amaB (N-carbamoyl-beta-alanine amidohydrolase) in Pseudomonas aeruginosa [A0A0H2ZKK9]

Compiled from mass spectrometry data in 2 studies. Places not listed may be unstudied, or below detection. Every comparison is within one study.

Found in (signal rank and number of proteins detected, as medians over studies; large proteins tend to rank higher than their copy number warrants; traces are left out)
pellicle biofilm | rank 1100 of 1800 (1 study)

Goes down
24 h carbon starvation (after nitrogen starvation) vs 48 h nitrogen starvation — Pseudomonas aeruginosa UCBPP-PA14 cells in MOPS minimal medium — 2.4-fold (n=4)
nutrient-replete growth vs 48 h nitrogen starvation — Pseudomonas aeruginosa UCBPP-PA14 cells in MOPS minimal medium — 24-fold (n=4)